Fem1a, Protein fem-1 homolog A in Rattus norvegicus

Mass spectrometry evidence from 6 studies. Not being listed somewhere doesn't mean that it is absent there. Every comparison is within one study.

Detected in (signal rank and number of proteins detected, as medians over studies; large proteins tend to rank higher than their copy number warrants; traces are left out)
  right atrium — #3600 of 5700 (1 study)
  left ventricle — #3700 of 5400 (1 study)
  right ventricle — #3700 of 5300 (1 study)
  left atrium — #3800 of 5600 (1 study)
  heart — #4200 of 6500 (2 studies, 3900 to 4400)
  primitive heart tube — #4700 of 7100 (1 study)

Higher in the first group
  membrane-enriched fraction of rat L6 myoblast cell line differentiated into myotubes | 1 day of differentiation vs undifferentiated myoblasts | 1.3-fold (n=3)
  membrane-enriched fraction of rat L6 myoblast cell line differentiated into myotubes | 3 days of differentiation vs undifferentiated myoblasts | 1.7-fold (n=3)
  membrane-enriched fraction of rat L6 myoblast cell line differentiated into myotubes | 7-day myotubes vs undifferentiated myoblasts | 1.7-fold (n=3)

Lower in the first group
  rat INS-1E insulinoma cells | thapsigargin 200 nM (16 h) vs untreated | 1.5-fold (n=2)